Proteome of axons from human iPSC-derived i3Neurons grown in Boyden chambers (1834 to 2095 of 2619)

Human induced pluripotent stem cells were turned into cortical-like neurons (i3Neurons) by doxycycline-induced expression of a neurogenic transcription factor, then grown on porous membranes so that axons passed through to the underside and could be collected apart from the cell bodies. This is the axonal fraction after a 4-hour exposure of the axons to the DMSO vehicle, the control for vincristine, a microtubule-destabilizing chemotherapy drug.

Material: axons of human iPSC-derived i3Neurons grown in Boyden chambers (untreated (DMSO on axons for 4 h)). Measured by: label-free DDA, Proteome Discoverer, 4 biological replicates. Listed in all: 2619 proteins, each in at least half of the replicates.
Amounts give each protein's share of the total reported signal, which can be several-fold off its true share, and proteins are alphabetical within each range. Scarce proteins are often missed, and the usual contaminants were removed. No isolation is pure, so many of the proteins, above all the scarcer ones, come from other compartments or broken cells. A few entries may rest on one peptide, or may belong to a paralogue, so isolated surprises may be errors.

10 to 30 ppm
ABRAXAS2 (BRISC complex subunit Abraxas 2): usual location: cytoplasm and nucleus; ACAD8 (Isobutyryl-CoA dehydrogenase, mitochondrial): usual location: mitochondrion; ADGRL2 (Adhesion G protein-coupled receptor L2): usual location: postsynaptic cell membrane; ADRM1 (Proteasomal ubiquitin receptor ADRM1): usual location: cytoplasm and nucleus; AIMP2 (Aminoacyl tRNA synthase complex-interacting multifunctional protein 2): usual location: cytoplasm and cytosol; AK4 (Adenylate kinase 4, mitochondrial): usual location: mitochondrion; AMER2 (APC membrane recruitment protein 2): usual location: cell membrane; ANKRD13A (Ankyrin repeat domain-containing protein 13A): usual location: cell membrane and late endosome; AP3S1 (AP-3 complex subunit sigma-1): usual location: Golgi and cytoplasmic vesicle membrane; API5 (Apoptosis inhibitor 5): usual location: nucleus and cytoplasm; ARL8B (ADP-ribosylation factor-like protein 8B): usual location: late endosome membrane and lysosome.
ARMCX3 (Armadillo repeat-containing X-linked protein 3): usual location: mitochondrion and cytoplasm; ATG4B (Cysteine protease ATG4B): usual location: cytoplasm and cytosol; ATP6V1G1 (V-type proton ATPase subunit G 1): usual location: apical cell membrane; BAIAP2 (BAR/IMD domain-containing adapter protein 2): usual location: cytoplasm and membrane; BANF1 (Barrier-to-autointegration factor): usual location: nucleus and chromosome; BOLA2 (BolA-like protein 2): usual location: cytoplasm and nucleus; CAMKK2 (Calcium/calmodulin-dependent protein kinase kinase 2): usual location: nucleus and cytoplasm; CBSL (Cystathionine beta-synthase-like protein); CDV3 (Protein CDV3 homolog): usual location: cytoplasm; CISD2 (CDGSH iron-sulfur domain-containing protein 2): usual location: endoplasmic reticulum and mitochondrion; CLGN (Calmegin): usual location: endoplasmic reticulum.
CLPP (ATP-dependent Clp protease proteolytic subunit, mitochondrial): usual location: mitochondrion; CNIH4 (Protein cornichon homolog 4): usual location: membrane and endoplasmic reticulum; CPD (Carboxypeptidase D): usual location: cell membrane; CRYZ (Quinone oxidoreductase): usual location: cytoplasm; DHX30 (ATP-dependent RNA helicase DHX30): usual location: cytoplasm and mitochondrion; DIS3L2 (DIS3-like exonuclease 2): usual location: cytoplasm and p-body; DLG4 (Disks large homolog 4): usual location: cell membrane and postsynaptic density; DMD (Dystrophin): usual location: cell membrane and sarcolemma; DNAJB11 (DnaJ homolog subfamily B member 11): usual location: endoplasmic reticulum; EIF2B3 (Translation initiation factor eIF2B subunit gamma): usual location: cytoplasm and cytosol; ELP2 (Elongator complex protein 2): usual location: cytoplasm and nucleus.
ERGIC1 (Endoplasmic reticulum-Golgi intermediate compartment protein 1): usual location: endoplasmic reticulum and Golgi; FARSA (Phenylalanine--tRNA ligase alpha subunit): usual location: cytoplasm; FAT2 (Protocadherin Fat 2): usual location: cell membrane and cell junction; FILIP1L (Filamin A-interacting protein 1-like): usual location: cytoplasm and membrane; FN3K (Fructosamine-3-kinase); FTL (Ferritin light chain): usual location: cytoplasmic vesicle and autophagosome; GABBR2 (Gamma-aminobutyric acid type B receptor subunit 2): usual location: cell membrane and postsynaptic cell membrane; GAN (Gigaxonin): usual location: cytoplasm and cytoskeleton; GLRX (Glutaredoxin-1): usual location: cytoplasm; GOLGA3 (Golgin subfamily A member 3): usual location: cytoplasm and Golgi; GOLT1B (Vesicle transport protein GOT1B): usual location: Golgi.
GRIA4 (Glutamate receptor 4): usual location: cell membrane and postsynaptic cell membrane; GRIPAP1 (GRIP1-associated protein 1): usual location: early endosome membrane and recycling endosome membrane; GSTM2 (Glutathione S-transferase Mu 2): usual location: cytoplasm; HINT3 (Adenosine 5'-monophosphoramidase HINT3): usual location: cytoplasm and nucleus; HMGCL (Hydroxymethylglutaryl-CoA lyase, mitochondrial): usual location: mitochondrion and peroxisome; HNRNPUL1 (Heterogeneous nuclear ribonucleoprotein U-like protein 1): usual location: nucleus; HSBP1 (Heat shock factor-binding protein 1): usual location: nucleus; HSPBP1 (Hsp70-binding protein 1); IDE (Insulin-degrading enzyme): usual location: cytoplasm and cytosol; KIAA0930 (Uncharacterized protein KIAA0930); LBR (Delta(14)-sterol reductase LBR): usual location: nucleus and endoplasmic reticulum.
LRRC4B (Leucine-rich repeat-containing protein 4B): usual location: membrane and presynaptic cell membrane; MBOAT7 (Membrane-bound acylglycerophosphatidylinositol O-acyltransferase MBOAT7): usual location: endoplasmic reticulum; MFSD10 (Major facilitator superfamily domain-containing protein 10): usual location: nucleus and cell membrane; MRPL12 (Large ribosomal subunit protein bL12m): usual location: mitochondrion; MRPL44 (Large ribosomal subunit protein mL44): usual location: mitochondrion; MRPS27 (Small ribosomal subunit protein mS27): usual location: cytoplasm and mitochondrion; MTAP (S-methyl-5'-thioadenosine phosphorylase): usual location: cytoplasm and nucleus; MTMR6 (Phosphatidylinositol-3,5-bisphosphate 3-phosphatase MTMR6): usual location: cytoplasm and endoplasmic reticulum; MYDGF (Myeloid-derived growth factor): usual location: secreted and endoplasmic reticulum; NCBP1 (Nuclear cap-binding protein subunit 1): usual location: nucleus and cytoplasm; NIF3L1 (NIF3-like protein 1): usual location: cytoplasm and nucleus.
NLGN2 (Neuroligin-2): usual location: cell membrane and postsynaptic cell membrane; NT5DC3 (5'-nucleotidase domain-containing protein 3); PDPK1 (3-phosphoinositide-dependent protein kinase 1): usual location: cytoplasm and nucleus; PEX11B (Peroxisomal membrane protein 11B): usual location: peroxisome; PLS3 (Plastin-3): usual location: cytoplasm; PMM1 (Phosphomannomutase 1): usual location: cytoplasm; PNPLA6 (Patatin-like phospholipase domain-containing protein 6): usual location: endoplasmic reticulum; PPP1R2B (Protein phosphatase inhibitor 2 family member B); PPP3R1 (Calcineurin subunit B type 1): usual location: cytoplasm and cytosol; PRDX4 (Peroxiredoxin-4): usual location: cytoplasm and endoplasmic reticulum; PRKRA (Interferon-inducible double-stranded RNA-dependent protein kinase activator A): usual location: cytoplasm and perinuclear region.
PRRT2 (Proline-rich transmembrane protein 2): usual location: cell membrane and presynaptic cell membrane; PSEN1 (Presenilin-1): usual location: endoplasmic reticulum and Golgi; PYCR1 (Pyrroline-5-carboxylate reductase 1, mitochondrial): usual location: mitochondrion; RAB3D (Ras-related protein Rab-3D): usual location: cell membrane; RABGGTA (Geranylgeranyl transferase type-2 subunit alpha); RALGAPB (Ral GTPase-activating protein subunit beta); RBM12 (RNA-binding protein 12): usual location: nucleus; RPL27A (Large ribosomal subunit protein uL15): usual location: cytoplasm; RPL30 (Large ribosomal subunit protein eL30): usual location: cytoplasm; RPTOR (Regulatory-associated protein of mTOR): usual location: lysosome and cytoplasm; SEC11C (Signal peptidase complex catalytic subunit SEC11C): usual location: endoplasmic reticulum.
SEC61B (Protein transport protein Sec61 subunit beta): usual location: endoplasmic reticulum; SEZ6L (Seizure 6-like protein): usual location: endoplasmic reticulum; SKIC8 (Superkiller complex protein 8): usual location: nucleus and cytoplasm; SLC36A1 (Proton-coupled amino acid transporter 1): usual location: cell membrane and apical cell membrane; SNRPF (Small nuclear ribonucleoprotein F): usual location: cytoplasm and cytosol; SNX27 (Sorting nexin-27): usual location: early endosome membrane and cytoplasm; SPOCK3 (Testican-3): usual location: secreted and extracellular space; STAM2 (Signal transducing adapter molecule 2): usual location: cytoplasm and early endosome membrane; STK4 (Serine/threonine-protein kinase 4): usual location: cytoplasm and nucleus; SYN3 (Synapsin-3): usual location: cytoplasmic vesicle and secretory vesicle; SYT5 (Synaptotagmin-5): usual location: cytoplasmic vesicle and secretory vesicle.
TCEA1 (Transcription elongation factor A protein 1): usual location: nucleus; TCP11L1 (T-complex protein 11-like protein 1); TM9SF3 (Transmembrane 9 superfamily member 3): usual location: membrane; TMEM256 (Transmembrane protein 256): usual location: membrane; TMPO (Lamina-associated polypeptide 2, isoforms beta/gamma): usual location: nucleus and cytoplasm; TRIM71 (E3 ubiquitin-protein ligase TRIM71): usual location: cytoplasm and p-body; UBE2G1 (Ubiquitin-conjugating enzyme E2 G1); UNC45A (Protein unc-45 homolog A): usual location: cytoplasm and perinuclear region; VPS52 (Vacuolar protein sorting-associated protein 52 homolog): usual location: Golgi and endosome membrane; VPS53 (Vacuolar protein sorting-associated protein 53 homolog): usual location: Golgi and endosome membrane; WASHC4 (WASH complex subunit 4): usual location: early endosome.
WDR13 (WD repeat-containing protein 13): usual location: nucleus; WIPI2 (WD repeat domain phosphoinositide-interacting protein 2): usual location: preautophagosomal structure membrane.

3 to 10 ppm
ABRACL (Costars family protein ABRACL); ADGRL3 (Adhesion G protein-coupled receptor L3): usual location: cell membrane and postsynaptic cell membrane; AHNAK2 (Protein AHNAK2): usual location: nucleus; AIP (AH receptor-interacting protein): usual location: cytoplasm; ANKS1A (Ankyrin repeat and SAM domain-containing protein 1A): usual location: cytoplasm and cell projection; APLP1 (Amyloid beta precursor like protein 1): usual location: cell membrane and cytoplasm; APPL1 (DCC-interacting protein 13-alpha): usual location: early endosome membrane and nucleus; ARL1 (ADP-ribosylation factor-like protein 1): usual location: Golgi and membrane; ARMCX2 (Armadillo repeat-containing X-linked protein 2): usual location: mitochondrion; ATP2C1 (Calcium-transporting ATPase type 2C member 1): usual location: Golgi; AUH (Methylglutaconyl-CoA hydratase, mitochondrial): usual location: mitochondrion; BCKDHA (2-oxoisovalerate dehydrogenase subunit alpha, mitochondrial): usual location: mitochondrion; CAMK4 (Calcium/calmodulin-dependent protein kinase type IV): usual location: cytoplasm and nucleus; CCDC22 (Coiled-coil domain-containing protein 22): usual location: endosome and cytoplasm.
CCNY (Cyclin-Y): usual location: cell membrane and nucleus; CHGA (Chromogranin-A): usual location: secreted and cytoplasmic vesicle; CHMP3 (Charged multivesicular body protein 3): usual location: cytoplasm and cytosol; CHMP6 (Charged multivesicular body protein 6): usual location: endomembrane system and endosome membrane; CHORDC1 (Cysteine and histidine-rich domain-containing protein 1); CLINT1 (Clathrin interactor 1): usual location: cytoplasm and perinuclear region; CNBP (CCHC-type zinc finger nucleic acid binding protein): usual location: nucleus and cytoplasm; COPZ1 (Coatomer subunit zeta-1): usual location: cytoplasm and Golgi; DARS2 (Aspartate--tRNA ligase, mitochondrial): usual location: mitochondrion; DCC (Netrin receptor DCC): usual location: membrane; DCTN6 (Dynactin subunit 6): usual location: cytoplasm and cytoskeleton; DDX21 (Nucleolar RNA helicase 2): usual location: nucleus and nucleolus; DHRS1 (Dehydrogenase/reductase SDR family member 1): usual location: endoplasmic reticulum; DNAJC8 (DnaJ homolog subfamily C member 8): usual location: nucleus.
DRG1 (Developmentally-regulated GTP-binding protein 1): usual location: nucleus and cytoplasm; EEA1 (Early endosome antigen 1): usual location: cytoplasm and early endosome membrane; EIF2B2 (Translation initiation factor eIF2B subunit beta): usual location: cytoplasm and cytosol; EIF2B4 (Translation initiation factor eIF2B subunit delta): usual location: cytoplasm and cytosol; EIF3H (Eukaryotic translation initiation factor 3 subunit H): usual location: cytoplasm; EPM2AIP1 (EPM2A-interacting protein 1): usual location: endoplasmic reticulum; EPN2 (Epsin-2): usual location: cytoplasm and cytoplasmic vesicle; ERC2 (ERC protein 2): usual location: cytoplasm and synapse; ESYT2 (Extended synaptotagmin-2): usual location: cell membrane and endoplasmic reticulum; FAM162A (Protein FAM162A): usual location: mitochondrion; FAM171A2 (Protein FAM171A2): usual location: membrane; FARP1 (FERM, ARHGEF and pleckstrin domain-containing protein 1): usual location: cell membrane and synapse; FKBP15 (FK506-binding protein 15): usual location: cytoplasm and cell projection; FXR1 (RNA-binding protein FXR1): usual location: cytoplasm and cytoplasmic ribonucleoprotein granule.
GABARAP (Gamma-aminobutyric acid receptor-associated protein): usual location: cytoplasmic vesicle and autophagosome membrane; GAPVD1 (GTPase-activating protein and VPS9 domain-containing protein 1): usual location: membrane and endosome; GMPPB (Mannose-1-phosphate guanylyltransferase catalytic subunit beta): usual location: cytoplasm; GPRASP1 (G-protein coupled receptor-associated sorting protein 1): usual location: cytoplasm; GPX4 (Phospholipid hydroperoxide glutathione peroxidase GPX4): usual location: mitochondrion and cytoplasm; GSN (Gelsolin): usual location: cytoplasm and cytoskeleton; GUF1 (Translation factor GUF1, mitochondrial): usual location: mitochondrion; HECTD3 (E3 ubiquitin-protein ligase HECTD3): usual location: cytoplasm and perinuclear region; HERC1 (Probable E3 ubiquitin-protein ligase HERC1): usual location: membrane and cytoplasm; HNRNPH1 (Heterogeneous nuclear ribonucleoprotein H): usual location: nucleus and nucleoplasm; IDH3B (Isocitrate dehydrogenase [NAD] subunit beta, mitochondrial): usual location: mitochondrion; IFIT5 (Interferon-induced protein with tetratricopeptide repeats 5): usual location: cell projection and ruffle membrane; LMAN1 (Protein ERGIC-53): usual location: endoplasmic reticulum and Golgi; LRFN5 (Leucine-rich repeat and fibronectin type-III domain-containing protein 5): usual location: membrane.
LSM7 (U6 snRNA-associated Sm-like protein LSm7): usual location: nucleus; MAP2K6 (Dual specificity mitogen-activated protein kinase kinase 6): usual location: nucleus and cytoplasm; MCCC2 (Methylcrotonoyl-CoA carboxylase beta chain, mitochondrial): usual location: mitochondrion; MFN1 (Mitofusin-1): usual location: mitochondrion and cytoplasm; MRPL38 (Large ribosomal subunit protein mL38): usual location: mitochondrion; MRPL46 (Large ribosomal subunit protein mL46): usual location: mitochondrion; MRPS34 (Small ribosomal subunit protein mS34): usual location: mitochondrion; MRPS35 (Small ribosomal subunit protein mS35): usual location: mitochondrion; NACAD (NAC-alpha domain-containing protein 1): usual location: cytoplasm and nucleus; NARS2 (Asparaginyl-tRNA synthetase): usual location: mitochondrion; NDRG3 (Protein NDRG3); NDUFA11 (NADH dehydrogenase [ubiquinone] 1 alpha subcomplex subunit 11): usual location: mitochondrion; NDUFAF3 (NADH dehydrogenase [ubiquinone] 1 alpha subcomplex assembly factor 3): usual location: nucleus and mitochondrion; NFU1 (NFU1 iron-sulfur cluster scaffold homolog, mitochondrial): usual location: mitochondrion and cytoplasm.
NIT1 (Deaminated glutathione amidase): usual location: mitochondrion and cytoplasm; NLGN4X (Neuroligin-4, X-linked): usual location: cell membrane and postsynaptic density membrane; NME3 (Nucleoside diphosphate kinase 3): usual location: mitochondrion and cytoplasm; NOL4 (Nucleolar protein 4): usual location: nucleus and nucleolus; NUB1 (NEDD8 ultimate buster 1): usual location: nucleus; NUDCD1 (NudC domain-containing protein 1): usual location: cytoplasm and nucleus; NUDT16 (U8 snoRNA-decapping enzyme): usual location: nucleus and nucleoplasm; PCDHA6 (Protocadherin alpha-6): usual location: cell membrane and secreted; PCSK2 (Neuroendocrine convertase 2): usual location: cytoplasmic vesicle and secretory vesicle; PDAP1 (28 kDa heat- and acid-stable phosphoprotein); PDK3 ([Pyruvate dehydrogenase (acetyl-transferring)] kinase isozyme 3, mitochondrial): usual location: mitochondrion; PEF1 (Peflin): usual location: cytoplasm and endoplasmic reticulum; PIGK (GPI-anchor transamidase): usual location: endoplasmic reticulum; PITPNB (Phosphatidylinositol transfer protein beta isoform): usual location: Golgi and endoplasmic reticulum.
POU4F2 (POU domain, class 4, transcription factor 2): usual location: nucleus and cytoplasm; PPP1R9B (Neurabin-2): usual location: cytoplasm and cytoskeleton; PPP2R5C (Serine/threonine-protein phosphatase 2A 56 kDa regulatory subunit gamma isoform): usual location: nucleus and chromosome; PPP6R2 (Serine/threonine-protein phosphatase 6 regulatory subunit 2): usual location: cytoplasm; PRKAG1 (5'-AMP-activated protein kinase subunit gamma-1); PRKCI (Protein kinase C iota type): usual location: cytoplasm and membrane; PUDP (Pseudouridine-5'-phosphatase); RAB8A (Ras-related protein Rab-8A): usual location: cell membrane and Golgi; RAP1A (Ras-related protein Rap-1A): usual location: cell membrane and cytoplasm; RAP2A (Ras-related protein Rap-2a): usual location: midbody and cell projection; RIMOC1 (RAB7A-interacting MON1-CCZ1 complex subunit 1): usual location: cytoplasm and cytosol; RMND1 (Required for meiotic nuclear division protein 1 homolog): usual location: mitochondrion; RPA2 (Replication protein A 32 kDa subunit): usual location: nucleus and pml body; RPL24 (Large ribosomal subunit protein eL24): usual location: cytoplasm.
RPL9 (Large ribosomal subunit protein uL6): usual location: cytoplasm; RPLP1 (Large ribosomal subunit protein P1); RPS15 (Small ribosomal subunit protein uS19): usual location: cytoplasm; RPS24 (Small ribosomal subunit protein eS24): usual location: cytoplasm and nucleus; RPS25 (Small ribosomal subunit protein eS25): usual location: cytoplasm; RPS6KA3 (Ribosomal protein S6 kinase alpha-3): usual location: nucleus and cytoplasm; SART3 (Spliceosome associated factor 3, U4/U6 recycling protein): usual location: nucleus and nucleoplasm; SDHB (Succinate dehydrogenase [ubiquinone] iron-sulfur subunit, mitochondrial): usual location: mitochondrion; SEC24B (Protein transport protein Sec24B): usual location: cytoplasmic vesicle and copii-coated vesicle membrane; SEPHS1 (Selenide, water dikinase 1): usual location: cell membrane and nucleus; SERBP1 (SERPINE1 mRNA-binding protein 1): usual location: cytoplasm and nucleus; SERPINB6 (Serpin B6): usual location: cytoplasm; SGTB (Small glutamine-rich tetratricopeptide repeat-containing protein beta); SLC25A10 (Mitochondrial dicarboxylate carrier): usual location: mitochondrion.
SLC25A20 (Mitochondrial carnitine/acylcarnitine carrier protein): usual location: mitochondrion; SLC4A7 (Sodium bicarbonate cotransporter 3): usual location: basolateral cell membrane and apical cell membrane; SMARCA1 (SWI/SNF-related matrix-associated actin-dependent regulator of chromatin subfamily A member 1): usual location: nucleus and chromosome; SNRNP40 (U5 small nuclear ribonucleoprotein 40 kDa protein): usual location: nucleus; SRP54 (Signal recognition particle subunit SRP54): usual location: nucleus and cytoplasm; SRP68 (Signal recognition particle subunit SRP68): usual location: cytoplasm and nucleus; SRPRB (Signal recognition particle receptor subunit beta): usual location: endoplasmic reticulum; SRR (Serine racemase); SRSF10 (Serine/arginine-rich splicing factor 10): usual location: nucleus and cytoplasm; SUGP2 (SURP and G-patch domain-containing protein 2): usual location: nucleus; SULT4A1 (Sulfotransferase 4A1): usual location: cytoplasm; SURF1 (Surfeit locus protein 1): usual location: mitochondrion; SYNJ2BP (Synaptojanin-2-binding protein): usual location: mitochondrion; TAB1 (TGF-beta-activated kinase 1 and MAP3K7-binding protein 1): usual location: cytoplasm and cytosol.
TBC1D10B (TBC1 domain family member 10B): usual location: cytoplasm and cell membrane; TBCC (Tubulin-specific chaperone C): usual location: cytoplasm; TFAM (Transcription factor A, mitochondrial): usual location: mitochondrion; TIMM23 (Mitochondrial import inner membrane translocase subunit Tim23): usual location: mitochondrion; TMCO1 (Calcium load-activated calcium channel): usual location: endoplasmic reticulum and Golgi; TMEFF1 (Tomoregulin-1): usual location: cell membrane; TMEM132A (Transmembrane protein 132A): usual location: Golgi and endoplasmic reticulum; TMEM35A (Novel acetylcholine receptor chaperone): usual location: peroxisome and cytoplasmic vesicle; TRAPPC3 (Trafficking protein particle complex subunit 3): usual location: Golgi and endoplasmic reticulum; TRAPPC9 (Trafficking protein particle complex subunit 9): usual location: Golgi and endoplasmic reticulum; TSC2 (Tuberin): usual location: lysosome and cytoplasm; TTC7B (Tetratricopeptide repeat protein 7B): usual location: cytoplasm and cytosol; TTYH3 (Protein tweety homolog 3): usual location: cell membrane; UBA2 (SUMO-activating enzyme subunit 2): usual location: cytoplasm and nucleus.
UBQLN4 (Ubiquilin-4): usual location: nucleus and cytoplasm; UBR1 (E3 ubiquitin-protein ligase UBR1): usual location: cytoplasm and cytosol; UBXN1 (UBX domain-containing protein 1): usual location: cytoplasm; UFM1 (Ubiquitin-fold modifier 1): usual location: nucleus and cytoplasm; UQCRB (Cytochrome b-c1 complex subunit 7): usual location: mitochondrion; USP11 (Ubiquitin carboxyl-terminal hydrolase 11): usual location: nucleus and cytoplasm; VASP (Vasodilator-stimulated phosphoprotein): usual location: cytoplasm and cytoskeleton; VPS13C (Intermembrane lipid transfer protein VPS13C): usual location: mitochondrion and lipid droplet; VPS4A (Vacuolar protein sorting-associated protein 4A): usual location: late endosome membrane and midbody; VPS8 (Vacuolar protein sorting-associated protein 8 homolog): usual location: early endosome.